## Secreted proteins of Aspergillus parasiticus MM36 grown on long-chain alkanes for 3 days (rows 1–268 of 536)

Aspergillus parasiticus MM36, a fungus isolated from the gut of mealworm larvae (Tenebrio molitor), was grown in mineral medium with a mixture of C24–C36 alkanes dissolved in hexadecane as its carbon source. After three days the culture supernatant was dialysed and freeze-dried, and its proteins were analysed. Secretomes from this condition were the most effective at chemically modifying polyethylene, so they are of interest for plastic biodegradation.

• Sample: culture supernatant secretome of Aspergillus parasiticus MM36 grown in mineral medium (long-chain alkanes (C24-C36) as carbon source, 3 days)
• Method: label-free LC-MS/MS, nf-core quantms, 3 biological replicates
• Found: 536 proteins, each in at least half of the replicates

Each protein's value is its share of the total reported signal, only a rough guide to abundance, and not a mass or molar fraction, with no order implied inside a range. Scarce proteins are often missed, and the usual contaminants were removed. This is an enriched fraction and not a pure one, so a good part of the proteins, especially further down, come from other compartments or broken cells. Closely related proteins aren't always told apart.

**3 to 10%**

| gene | protein id | protein name |
| --- | --- | --- |
| BDV34DRAFT_201517 | A0A5N6DD92 | Neutral protease 2 |

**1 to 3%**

| gene | accession | name |
| --- | --- | --- |
| BDV34DRAFT_188594 | A0A5N6DYA0 | Uncharacterized protein |
| BDV34DRAFT_190284 | A0A5N6DTK7 | Uncharacterized protein |
| BDV34DRAFT_191413 | A0A5N6DS15 | Deoxyribonuclease NucA/NucB domain-containing protein |
| BDV34DRAFT_197705 | A0A5N6DGS3 | Mannosyl-oligosaccharide alpha-1,2-mannosidase 1B |
| BDV34DRAFT_216263 | A0A5N6D8G4 | Histidine phosphatase superfamily protein |
| BDV34DRAFT_231310 | A0A5N6D2S2 | Histone H2A |

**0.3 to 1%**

| gene name | accession | name |
| --- | --- | --- |
| BDV34DRAFT_10415 | A0A5N6D6P5 | FG-GAP repeat protein |
| BDV34DRAFT_104720 | A0A5N6DJ77 | Uncharacterized protein |
| BDV34DRAFT_122917 | A0A5N6DIX1 | Uncharacterized protein |
| BDV34DRAFT_124497 | A0A5N6E2E5 | Peptide hydrolase |
| BDV34DRAFT_13188 | A0A5N6D6F7 | Nucleoside diphosphate kinase |
| BDV34DRAFT_157715 | A0A5N6DAY3 | Ribonuclease T2 |
| BDV34DRAFT_161481 | A0A5N6DA42 | WD40/YVTN repeat-like-containing domain superfamily protein |
| BDV34DRAFT_164511 | A0A5N6DZN1 | SGNH hydrolase superfamily protein |
| BDV34DRAFT_172910 | A0A5N6D7U8 | Superoxide dismutase (Cu/Zn) / superoxide dismutase copper chaperone |
| BDV34DRAFT_178597 | A0A5N6DAK4 | Copper acquisition factor BIM1-like domain-containing protein |
| BDV34DRAFT_183594 | A0A5N6E4S0 | Beta-hexosaminidase |
| BDV34DRAFT_184097 | A0A5N6E4L6 | IgE-binding protein |
| BDV34DRAFT_184826 | A0A5N6E2B1 | Uncharacterized protein |
| BDV34DRAFT_185458 | A0A5N6E186 | Histone H3 |
| BDV34DRAFT_187056 | A0A5N6DZF7 | tpcK family protein |
| BDV34DRAFT_188495 | A0A5N6DY37 | Glycoside hydrolase-type carbohydrate-binding |
| BDV34DRAFT_188768 | A0A5N6DVI3 | Uncharacterized protein |
| BDV34DRAFT_188793 | A0A5N6DVY2 | tripeptidyl-peptidase II |
| BDV34DRAFT_188942 | A0A5N6DW23 | Cell wall mannoprotein 1 |
| BDV34DRAFT_188967 | A0A5N6DX52 | Choice-of-anchor B domain-containing protein |
| BDV34DRAFT_189052 | A0A5N6DWG6 | Leucine aminopeptidase 1 |
| BDV34DRAFT_189058 | A0A5N6DXX1 | peptidase A1 family protein |
| BDV34DRAFT_190346 | A0A5N6DTS3 | Dipeptidase |
| BDV34DRAFT_191334 | A0A5N6DRU6 | Lysophospholipase 3 |
| BDV34DRAFT_191412 | A0A5N6DS85 | Uncharacterized protein |
| BDV34DRAFT_191782 | A0A5N6DQR6 | Multiple drug resistance protein |
| BDV34DRAFT_192109 | A0A5N6DQC3 | Uncharacterized protein |
| BDV34DRAFT_195124 | A0A5N6DL37 | Uncharacterized protein |
| BDV34DRAFT_195406 | A0A5N6DKN1 | Glucoamylase |
| BDV34DRAFT_195856 | A0A5N6DJV1 | Uncharacterized protein |
| BDV34DRAFT_197587 | A0A5N6DGL3 | Uncharacterized protein |
| BDV34DRAFT_197758 | A0A5N6DGV1 | LysM domain-containing protein |
| BDV34DRAFT_198026 | A0A5N6DFR3 | Alginate lyase 2 |
| BDV34DRAFT_199140 | A0A5N6DDZ0 | Uncharacterized protein |
| BDV34DRAFT_200980 | A0A5N6DB16 | Elongation factor 1-alpha |
| BDV34DRAFT_203640 | A0A5N6D7L8 | Endochitinase B |
| BDV34DRAFT_203728 | A0A5N6D7I1 | Actin, gamma |
| BDV34DRAFT_204418 | A0A5N6D5S3 | Superoxide dismutase |
| BDV34DRAFT_204434 | A0A5N6D6R9 | Ferritin-like domain protein |
| BDV34DRAFT_204575 | A0A5N6D5K1 | FAD/NAD(P)-binding domain superfamily protein |
| BDV34DRAFT_205715 | A0A5N6D4X2 | Large ribosomal subunit protein eL36 |
| BDV34DRAFT_206595 | A0A5N6D3Q2 | Rhamnogalacturonan acetylesterase RhgT-like protein |
| BDV34DRAFT_206982 | A0A5N6D2I4 | GPI-anchored cell wall organization protein-domain-containing protein |
| BDV34DRAFT_207038 | A0A5N6D331 | Histone H2B |
| BDV34DRAFT_207131 | A0A5N6D2B4 | ribosomal protein eL28 family protein |
| BDV34DRAFT_207478 | A0A5N6D1G3 | Fucose-specific lectin |
| BDV34DRAFT_208787 | A0A5N6E398 | Blastomyces yeast-phase-specific protein |
| BDV34DRAFT_209846 | A0A5N6DY66 | cerato-platanin family protein |
| BDV34DRAFT_209940 | A0A5N6DX45 | Carboxypeptidase |
| BDV34DRAFT_211783 | A0A5N6DQL1 | Probable glucan endo-1,3-beta-glucosidase eglC |
| BDV34DRAFT_211811 | A0A5N6DRP3 | Uncharacterized protein |
| BDV34DRAFT_215947 | A0A5N6DCJ3 | probable leucine aminopeptidase 2 |
| BDV34DRAFT_216296 | A0A5N6DB42 | Lactonohydrolase oryH |
| BDV34DRAFT_220758 | A0A5N6DY82 | Uncharacterized protein |
| BDV34DRAFT_222675 | A0A5N6DTS9 | Probable beta-glucosidase A |
| BDV34DRAFT_223375 | A0A5N6DQQ2 | Phosphoesterase family-domain-containing protein |
| BDV34DRAFT_224138 | A0A5N6DP70 | GTP-binding protein rhoA |
| BDV34DRAFT_225213 | A0A5N6DL50 | RBT5 family protein |
| BDV34DRAFT_226631 | A0A5N6DGI0 | Uncharacterized protein |
| BDV34DRAFT_233261 | A0A5N6D2B8 | Endo-chitosanase C |
| BDV34DRAFT_233772 | A0A5N6DRZ9 | oxygen-dependent FAD-linked oxidoreductase family protein |
| BDV34DRAFT_234241 | A0A5N6DQ99 | glycosyl hydrolase 18 family protein |
| BDV34DRAFT_234405 | A0A5N6DQ34 | Ubiquitin 3 binding protein But2 C-terminal domain-containing protein |
| BDV34DRAFT_235240 | A0A5N6DKD6 | Uncharacterized protein |
| BDV34DRAFT_235771 | A0A5N6DGT0 | Endoglucanase |
| BDV34DRAFT_30241 | A0A5N6DV64 | 1,3-beta-glucanosyltransferase |
| BDV34DRAFT_41290 | A0A5N6D288 | Probable carboxypeptidase AO090003000058 |
| BDV34DRAFT_48220 | A0A5N6D2L8 | Concanavalin A-like lectin/glucanase domain-containing protein |
| BDV34DRAFT_49092 | A0A5N6DUC2 | Uncharacterized protein |
| BDV34DRAFT_75750 | A0A5N6DP64 | 50S ribosomal protein L18Ae/60S ribosomal protein L20 and L18a |
| BDV34DRAFT_85339 | A0A5N6DMU9 | Acid phosphatase |
| BDV34DRAFT_941 | A0A5N6E3T7 | ATP synthase subunit alpha, mitochondrial |
| RPS0 | A0A5N6DWB5 | Small ribosomal subunit protein uS2 |

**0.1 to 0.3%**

| gene | protein id | name |
| --- | --- | --- |
| BDV34DRAFT_105871 | A0A5N6DLQ5 | Dipeptidyl peptidase 4 |
| BDV34DRAFT_107379 | A0A5N6E126 | Beta-galactosidase A |
| BDV34DRAFT_109627 | A0A5N6E3R2 | Large ribosomal subunit protein uL18 |
| BDV34DRAFT_123024 | A0A5N6DHU7 | glycosyl hydrolase 32 family protein |
| BDV34DRAFT_124379 | A0A5N6E0B8 | Cyanovirin-N superfamily protein |
| BDV34DRAFT_126407 | A0A5N6DHB9 | 1,3-beta-glucanosyltransferase gel3 |
| BDV34DRAFT_137406 | A0A5N6DDJ9 | Large ribosomal subunit protein uL5 |
| BDV34DRAFT_137507 | A0A5N6DDG4 | Cell wall mannoprotein 1 |
| BDV34DRAFT_139219 | A0A5N6E0J2 | Pyridoxamine 5'-phosphate oxidase-domain-containing protein |
| BDV34DRAFT_145808 | A0A5N6DCQ1 | Large ribosomal subunit protein uL14 |
| BDV34DRAFT_153455 | A0A5N6E014 | Histidine phosphatase superfamily |
| BDV34DRAFT_158393 | A0A5N6DDJ6 | Glycosidase |
| BDV34DRAFT_168803 | A0A5N6DBI6 | Glucan 1,3-beta-glucosidase A |
| BDV34DRAFT_169817 | A0A5N6D9B3 | 60S ribosomal protein L13 |
| BDV34DRAFT_173954 | A0A5N6DXL2 | Phosphatidylglycerol/phosphatidylinositol transfer protein |
| BDV34DRAFT_174952 | A0A5N6DXK3 | Large ribosomal subunit protein uL3 |
| BDV34DRAFT_17723 | A0A5N6DXH2 | Uncharacterized protein |
| BDV34DRAFT_183893 | A0A5N6E484 | Deoxyuridine 5'-triphosphate nucleotidohydrolase |
| BDV34DRAFT_183958 | A0A5N6E6K9 | WrbA family protein |
| BDV34DRAFT_184047 | A0A5N6E4H8 | Cyanovirin-N superfamily protein |
| BDV34DRAFT_184351 | A0A5N6E3M3 | Uncharacterized protein |
| BDV34DRAFT_184805 | A0A5N6E1U7 | glycosyl hydrolase 13 family protein |
| BDV34DRAFT_185038 | A0A5N6E399 | Glyceraldehyde-3-phosphate dehydrogenase |
| BDV34DRAFT_185067 | A0A5N6E3B3 | Uncharacterized protein |
| BDV34DRAFT_185230 | A0A5N6E187 | AB hydrolase superfamily protein |
| BDV34DRAFT_185513 | A0A5N6E1B1 | Transketolase |
| BDV34DRAFT_185974 | A0A5N6E0F9 | Uncharacterized protein |
| BDV34DRAFT_186133 | A0A5N6E0C3 | ADP/ATP translocase |
| BDV34DRAFT_186237 | A0A5N6DZK1 | Six-hairpin glycosidase-like protein |
| BDV34DRAFT_186258 | A0A5N6E016 | Large ribosomal subunit protein uL13 |
| BDV34DRAFT_186502 | A0A5N6E211 | Large ribosomal subunit protein uL2 |
| BDV34DRAFT_186791 | A0A5N6DYZ4 | Adenosylhomocysteinase |
| BDV34DRAFT_186819 | A0A5N6E0F1 | Phosphoglycerate kinase |
| BDV34DRAFT_186887 | A0A5N6DZ56 | S-adenosylmethionine synthase |
| BDV34DRAFT_186993 | A0A5N6E083 | ribosomal protein eL6 family protein |
| BDV34DRAFT_187058 | A0A5N6DYZ9 | WD40/YVTN repeat-like-containing domain superfamily protein |
| BDV34DRAFT_187205 | A0A5N6DYP7 | multicopper oxidase family protein |
| BDV34DRAFT_187380 | A0A5N6DZC9 | glycosyl hydrolase 43 family protein |
| BDV34DRAFT_187854 | A0A5N6E112 | Cytochrome c oxidase subunit 12, mitochondrial |
| BDV34DRAFT_188022 | A0A5N6DZZ1 | Nascent polypeptide-associated complex subunit alpha |
| BDV34DRAFT_188691 | A0A5N6DXJ9 | Lysophospholipase |
| BDV34DRAFT_189041 | A0A5N6DW33 | Adenosine/adenine deaminase |
| BDV34DRAFT_189511 | A0A5N6DXF5 | Elongation factor 2 |
| BDV34DRAFT_190096 | A0A5N6DVE2 | peptidase M24 family protein |
| BDV34DRAFT_190413 | A0A5N6DTL7 | 1,3-beta-glucanosyltransferase gel2 |
| BDV34DRAFT_190550 | A0A5N6DSL6 | Small ribosomal subunit protein uS3 |
| BDV34DRAFT_191026 | A0A5N6DSK4 | Probable endo-1,3(4)-beta-glucanase AO090023000083 |
| BDV34DRAFT_191236 | A0A5N6DSN0 | 1,3-beta-glucanosyltransferase gel1 |
| BDV34DRAFT_191373 | A0A5N6DSH3 | Polysaccharide lyase |
| BDV34DRAFT_191420 | A0A5N6DSC6 | universal ribosomal protein uL24 family protein |
| BDV34DRAFT_192276 | A0A5N6DQL5 | Histone H1 |
| BDV34DRAFT_192942 | A0A5N6DP00 | Cysteine-rich secreted protein |
| BDV34DRAFT_193066 | A0A5N6DPA0 | Large ribosomal subunit protein eL15 |
| BDV34DRAFT_193120 | A0A5N6DPS1 | Small ribosomal subunit protein eS8A |
| BDV34DRAFT_193236 | A0A5N6DNL5 | 6-phosphogluconate dehydrogenase, decarboxylating 2 |
| BDV34DRAFT_193781 | A0A5N6DMS9 | Small ribosomal subunit protein uS12 |
| BDV34DRAFT_193940 | A0A5N6DQS1 | Heat shock protein |
| BDV34DRAFT_194285 | A0A5N6DLX5 | Extracellular serine-rich protein |
| BDV34DRAFT_194466 | A0A5N6DPS4 | Small ribosomal subunit protein uS17 |
| BDV34DRAFT_194765 | A0A5N6DLT6 | Malate dehydrogenase |
| BDV34DRAFT_194796 | A0A5N6DNV6 | Small ribosomal subunit protein eS7 |
| BDV34DRAFT_195632 | A0A5N6DKC6 | Small ribosomal subunit protein uS15z |
| BDV34DRAFT_195752 | A0A5N6DJT7 | universal ribosomal protein uL4 family protein |
| BDV34DRAFT_196336 | A0A5N6DKF0 | Extracellular protein |
| BDV34DRAFT_196840 | A0A5N6DJM0 | Small ribosomal subunit protein eS6B |
| BDV34DRAFT_197188 | A0A5N6DKJ5 | Mitochondrial F1-F0 ATP synthase subunit F of fungi-domain-containing protein |
| BDV34DRAFT_197296 | A0A5N6DHC6 | Large ribosomal subunit protein uL16A |
| BDV34DRAFT_197549 | A0A5N6DH57 | ATP-dependent RNA helicase eIF4A |
| BDV34DRAFT_197591 | A0A5N6DGM5 | Aconitate hydratase, mitochondrial |
| BDV34DRAFT_197952 | A0A5N6DG33 | 60S ribosomal protein L27 |
| BDV34DRAFT_199022 | A0A5N6DGL2 | Serine hydroxymethyltransferase, cytosolic |
| BDV34DRAFT_199025 | A0A5N6DEC8 | BPG-independent phosphoglycerate mutase family protein |
| BDV34DRAFT_199276 | A0A5N6DE84 | Small ribosomal subunit protein uS5 |
| BDV34DRAFT_199446 | A0A5N6DDT7 | Small ribosomal subunit protein uS9 |
| BDV34DRAFT_199468 | A0A5N6DGQ8 | Small ribosomal subunit protein uS11 |
| BDV34DRAFT_199515 | A0A5N6DDI5 | Small ribosomal subunit protein uS7 |
| BDV34DRAFT_199923 | A0A5N6DCZ6 | Small ribosomal subunit protein eS4B |
| BDV34DRAFT_200219 | A0A5N6DCX8 | Non-histone chromosomal protein 6 |
| BDV34DRAFT_200401 | A0A5N6DCF8 | Alkaline phosphatase |
| BDV34DRAFT_200450 | A0A5N6DC33 | Triosephosphate isomerase |
| BDV34DRAFT_201231 | A0A5N6DAK6 | DUF7707 domain-containing protein |
| BDV34DRAFT_201654 | A0A5N6DAP6 | Small ribosomal subunit protein uS8 |
| BDV34DRAFT_201884 | A0A5N6DA71 | Extracellular metalloproteinase NpI |
| BDV34DRAFT_201978 | A0A5N6D9E1 | GMC oxidoreductase family protein |
| BDV34DRAFT_202273 | A0A5N6D8R9 | Uncharacterized protein |
| BDV34DRAFT_202289 | A0A5N6D8S9 | Tripeptidyl-peptidase sed4 |
| BDV34DRAFT_202426 | A0A5N6D8K3 | Peptidyl-prolyl cis-trans isomerase A |
| BDV34DRAFT_202794 | A0A5N6D8A8 | Small ribosomal subunit protein uS19 |
| BDV34DRAFT_202796 | A0A5N6D871 | Large ribosomal subunit protein P2 |
| BDV34DRAFT_202860 | A0A5N6D8A4 | Tetratricopeptide repeat |
| BDV34DRAFT_203001 | A0A5N6DAL9 | Small ribosomal subunit protein uS13 |
| BDV34DRAFT_203073 | A0A5N6D7R8 | Large ribosomal subunit protein uL1 |
| BDV34DRAFT_203507 | A0A5N6DAG0 | Small ribosomal subunit protein uS10 |
| BDV34DRAFT_203673 | A0A5N6D6S7 | Pyruvate decarboxylase |
| BDV34DRAFT_203848 | A0A5N6D6K2 | Large ribosomal subunit protein uL15 |
| BDV34DRAFT_204333 | A0A5N6D5Y1 | Isocitrate dehydrogenase |
| BDV34DRAFT_204420 | A0A5N6D8H1 | Transaldolase |
| BDV34DRAFT_204865 | A0A5N6D598 | Large ribosomal subunit protein eL34B |
| BDV34DRAFT_205088 | A0A5N6D4X9 | Uncharacterized protein |
| BDV34DRAFT_205188 | A0A5N6D4U7 | Porin domain superfamily protein |
| BDV34DRAFT_205478 | A0A5N6D4H0 | ribosomal protein eL21 family protein |
| BDV34DRAFT_205606 | A0A5N6D545 | Superoxide dismutase |
| BDV34DRAFT_205654 | A0A5N6D4D7 | ATP synthase subunit beta, mitochondrial |
| BDV34DRAFT_205699 | A0A5N6D4A4 | vitamin-B12 independent methionine synthase family protein |
| BDV34DRAFT_205863 | A0A5N6D4B8 | nucleosome assembly protein (NAP) family protein |
| BDV34DRAFT_205891 | A0A5N6D4M1 | universal ribosomal protein uL23 family protein |
| BDV34DRAFT_206091 | A0A5N6D3I3 | Peptidyl-prolyl cis-trans isomerase A2 |
| BDV34DRAFT_206115 | A0A5N6D3G5 | Small ribosomal subunit protein eS21 |
| BDV34DRAFT_206523 | A0A5N6D3R9 | Large ribosomal subunit protein eL24 |
| BDV34DRAFT_206714 | A0A5N6D5F1 | Ketol-acid reductoisomerase, mitochondrial |
| BDV34DRAFT_206911 | A0A5N6D375 | Enolase |
| BDV34DRAFT_207090 | A0A5N6D228 | Citrate synthase, mitochondrial |
| BDV34DRAFT_207097 | A0A5N6D233 | Cytochrome b-c1 complex subunit 2, mitochondrial |
| BDV34DRAFT_207216 | A0A5N6D1W7 | Esterase-like activity of phytase-domain-containing protein |
| BDV34DRAFT_208434 | A0A5N6E3V0 | Ricin B lectin domain-containing protein |
| BDV34DRAFT_209522 | A0A5N6DZ50 | Large ribosomal subunit protein uL29 |
| BDV34DRAFT_210013 | A0A5N6DXL1 | oxygen-dependent FAD-linked oxidoreductase family protein |
| BDV34DRAFT_211051 | A0A5N6DTJ2 | Succinate dehydrogenase assembly factor 2, mitochondrial |
| BDV34DRAFT_211637 | A0A5N6DQ80 | glycosyl hydrolase 18 family protein |
| BDV34DRAFT_212148 | A0A5N6DNU0 | Phosphoenolpyruvate carboxykinase (ATP) |
| BDV34DRAFT_212952 | A0A5N6DKJ2 | Probable pectate lyase E |
| BDV34DRAFT_213553 | A0A5N6DIC5 | zinc-containing alcohol dehydrogenase family protein |
| BDV34DRAFT_213791 | A0A5N6DHC7 | multicopper oxidase family protein |
| BDV34DRAFT_214520 | A0A5N6DEH8 | GILT family protein |
| BDV34DRAFT_215132 | A0A5N6DCL0 | Fructose-bisphosphate aldolase |
| BDV34DRAFT_215496 | A0A5N6DE49 | Catalase B |
| BDV34DRAFT_215793 | A0A5N6DAE0 | Glutathione reductase |
| BDV34DRAFT_217452 | A0A5N6D4F7 | Glutaminase A |
| BDV34DRAFT_217707 | A0A5N6D3K0 | Lysophospholipase 1 |
| BDV34DRAFT_218159 | A0A5N6D5F0 | Heat shock protein 90 |
| BDV34DRAFT_220293 | A0A5N6DZF3 | Small ribosomal subunit protein eS19 |
| BDV34DRAFT_220482 | A0A5N6DZY2 | Alcohol dehydrogenase 1 |
| BDV34DRAFT_220668 | A0A5N6E2C8 | Glycosyl hydrolase family 92-domain-containing protein |
| BDV34DRAFT_220772 | A0A5N6DY59 | Glutathione hydrolase |
| BDV34DRAFT_222001 | A0A5N6DW80 | Small ribosomal subunit protein eS26 |
| BDV34DRAFT_223812 | A0A5N6DQ21 | Heat shock protein 9/12 |
| BDV34DRAFT_223962 | A0A5N6DSD6 | Uncharacterized protein |
| BDV34DRAFT_223968 | A0A5N6DPL7 | FAD-binding PCMH-type domain-containing protein |
| BDV34DRAFT_224020 | A0A5N6DNY9 | Large ribosomal subunit protein uL10 |
| BDV34DRAFT_228912 | A0A5N6D9K1 | Uncharacterized protein |
| BDV34DRAFT_229679 | A0A5N6D754 | Dihydrolipoamide dehydrogenase |
| BDV34DRAFT_229930 | A0A5N6D703 | glycosyl hydrolase 43 family protein |
| BDV34DRAFT_230589 | A0A5N6D4R7 | Small ribosomal subunit protein uS4 |
| BDV34DRAFT_230828 | A0A5N6D3X8 | ribosomal protein eS10 family protein |
| BDV34DRAFT_231340 | A0A5N6D249 | LDH/MDH superfamily protein |
| BDV34DRAFT_231820 | A0A5N6E4Y2 | Yeast cell wall synthesis Kre9/Knh1-like N-terminal domain-containing protein |
| BDV34DRAFT_232149 | A0A5N6D5U1 | Alkaline protease 2 |
| BDV34DRAFT_232184 | A0A5N6D5I9 | multicopper oxidase family protein |
| BDV34DRAFT_233541 | A0A5N6D195 | F5/8 type C domain-containing protein |
| BDV34DRAFT_233813 | A0A5N6E3P4 | Jacalin-type lectin domain-containing protein |
| BDV34DRAFT_234008 | A0A5N6E3E4 | type-B carboxylesterase/lipase family protein |
| BDV34DRAFT_234200 | A0A5N6DSL3 | peptidase S10 family protein |
| BDV34DRAFT_234254 | A0A5N6DQG3 | Pectate lyase superfamily protein-domain-containing protein |
| BDV34DRAFT_234459 | A0A5N6DP08 | PLC-like phosphodiesterase |
| BDV34DRAFT_234734 | A0A5N6E259 | FAD-linked oxidoreductase chyH |
| BDV34DRAFT_234770 | A0A5N6E2V0 | Cellobiose dehydrogenase-like cytochrome domain-containing protein |
| BDV34DRAFT_235597 | A0A5N6DI77 | FAD-binding PCMH-type domain-containing protein |
| BDV34DRAFT_236252 | A0A5N6DEY5 | Versicolorin B synthase |
| BDV34DRAFT_236289 | A0A5N6DFE6 | chloroperoxidase family protein |
| BDV34DRAFT_237148 | A0A5N6DDA1 | AB hydrolase superfamily protein |
| BDV34DRAFT_40559 | A0A5N6D2Z5 | Ribosome-associated molecular chaperone SSB1 |
| BDV34DRAFT_41491 | A0A5N6D2A6 | RBT5 family protein |
| BDV34DRAFT_45034 | A0A5N6DWX8 | neutral sphingomyelinase family protein |
| BDV34DRAFT_49303 | A0A5N6DWC4 | Pectate lyase superfamily protein-domain-containing protein |
| BDV34DRAFT_50016 | A0A5N6DTL5 | Aldehyde dehydrogenase |
| BDV34DRAFT_60883 | A0A5N6DS17 | NAD(P)-binding domain superfamily protein |
| BDV34DRAFT_74963 | A0A5N6DRT2 | endo-1,3(4)-beta-glucanase |
| BDV34DRAFT_75399 | A0A5N6DP13 | Peptidase M24, structural domain-containing protein |
| BDV34DRAFT_75884 | A0A5N6DP53 | zinc-containing alcohol dehydrogenase family protein |
| BDV34DRAFT_76592 | A0A5N6DPD6 | glycosyl hydrolase 81 family protein |
| BDV34DRAFT_8316 | A0A5N6DXF3 | NUP family protein |
| BDV34DRAFT_84641 | A0A5N6DP28 | Pectate lyase superfamily protein-domain-containing protein |
| BDV34DRAFT_84678 | A0A5N6DME5 | Amidase signature (AS) superfamily protein |
| BDV34DRAFT_86133 | A0A5N6E229 | Cell wall protein PhiA |
| BDV34DRAFT_88657 | A0A5N6E2J7 | NodB homology domain-containing protein |
| BDV34DRAFT_91420 | A0A5N6DM36 | Sphingolipid long chain base-responsive protein PIL1 |
| RPS1 | A0A5N6D1V6 | Small ribosomal subunit protein eS1 |

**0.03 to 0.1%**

| gene | accession | description |
| --- | --- | --- |
| BDV34DRAFT_125812 | A0A5N6DFF3 | Nuclease S1 |
| BDV34DRAFT_158959 | A0A5N6D9R6 | Phosphoesterase family-domain-containing protein |
| BDV34DRAFT_168167 | A0A5N6D8R4 | HAD-like domain-containing protein |
| BDV34DRAFT_183825 | A0A5N6E4N6 | ribosomal protein eL22 family protein |
| BDV34DRAFT_191187 | A0A5N6DVE4 | ATP citrate synthase |
| BDV34DRAFT_199586 | A0A5N6DE12 | mitochondrial carrier family protein |
| BDV34DRAFT_202773 | A0A5N6D859 | Iron-sulfur cluster biogenesis chaperone, mitochondrial |
| BDV34DRAFT_205971 | A0A5N6D3L0 | catalase family protein |
| BDV34DRAFT_220204 | A0A5N6E200 | glycosyl hydrolase 5 (cellulase A) family protein |
| BDV34DRAFT_222980 | A0A5N6DSK1 | Probable ATP-citrate synthase subunit 1 |
| BDV34DRAFT_31519 | A0A5N6DVH6 | Beta-mannosidase A |

Secreted hydrolases lead the list: a neutral protease, nucleases, phosphatases, aminopeptidases, and glycoside hydrolases such as an endoglucanase and a beta-glucosidase; an alginate lyase is also present. Surface-active and cell-wall proteins are also prominent, including a cerato-platanin, LysM and GPI-anchored proteins. Histones and ribosomal proteins are present, which points to some hyphal lysis contributing intracellular proteins to the supernatant.